mobA – Probable molybdenum cofactor guanylyltransferase in Staphylococcus aureus

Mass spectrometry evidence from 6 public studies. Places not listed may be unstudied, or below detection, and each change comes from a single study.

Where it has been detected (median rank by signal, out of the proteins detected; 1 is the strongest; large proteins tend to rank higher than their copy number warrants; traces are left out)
* cultured cells | #1000 of 1800 (5 studies, 880 to 1300)

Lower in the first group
* stationary phase vs exponential phase [Staphylococcus aureus NCTC8325 cultures in Mueller-Hinton broth]: 11x (n=4)
* crizotinib (0.5x MIC, 2 h) vs untreated [S. aureus Newman cultured in TSB]: 1.8x (n=3)
* 6 µM L15 (5 h) vs DMSO [Staphylococcus aureus USA300 Lac (JE2) cells]: 1.5x (n=4)
* 16 h vs 3 h of growth [cells of Staphylococcus aureus USA300 LAC grown in TSB]: 1.8x (n=4)